== non-specific serine/threonine protein kinase (PF3D7_1114700) in Plasmodium falciparum [Q8IIL5] ==

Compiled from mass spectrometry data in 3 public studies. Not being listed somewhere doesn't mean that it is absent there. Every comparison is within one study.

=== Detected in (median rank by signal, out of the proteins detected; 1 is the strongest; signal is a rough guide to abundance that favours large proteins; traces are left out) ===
  gametocytes	no. 1200 of 4300 (1 study)
  cultured cells	no. 1400 of 4100 (1 study)
  cultured cells (Plasmodium falciparum with Homo sapiens)	no. 1300 of 2500 (1 study)
  asexual blood stage (Plasmodium falciparum with Homo sapiens)	no. 3900 of 5900 (1 study)